## MMP0388 – Digeranylgeranylglycerophospholipid reductase, Methanococcus maripaludis [Q6M083]

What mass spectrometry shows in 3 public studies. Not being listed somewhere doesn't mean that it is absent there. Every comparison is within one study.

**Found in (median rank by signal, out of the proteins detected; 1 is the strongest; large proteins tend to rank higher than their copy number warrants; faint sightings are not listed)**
- cultured cells (Methanococcus maripaludis with Desulfovibrio vulgaris); no. 500 of 3000 (1 study)
- cultured cells; no. 330 of 730 (3 studies, 180 to 350)

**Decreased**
- HR2 coculture sample 1000 vs ancestral coculture, in syntrophic coculture of Methanococcus maripaludis and Desulfovibrio vulgaris: 3.3x (n=5)